Sus scrofa TCEA3 (transcription elongation factor A3)

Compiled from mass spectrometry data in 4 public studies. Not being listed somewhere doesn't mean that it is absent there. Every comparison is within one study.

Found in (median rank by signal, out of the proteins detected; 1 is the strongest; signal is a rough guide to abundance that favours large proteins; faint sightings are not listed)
- longissimus dorsi muscle  rank 2700 of 5100 (1 study)
- liver  rank 3100 of 5600 (1 study)
- pancreas  rank 3400 of 6500 (2 studies, 3200 to 3600)

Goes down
- born to hyperglycemic mothers vs born to normoglycemic mothers — liver of 3-day-old wild-type piglets — 1.6-fold (n=9)
- 6 months vs 0 months old, large-body Lijiang pigs — longissimus dorsi muscle of large-body Lijiang pigs — 2-fold (n=3)
- 6 months vs 0 months old, small-body Lijiang pigs — longissimus dorsi muscle of small-body Lijiang pigs — 2.5-fold (n=3)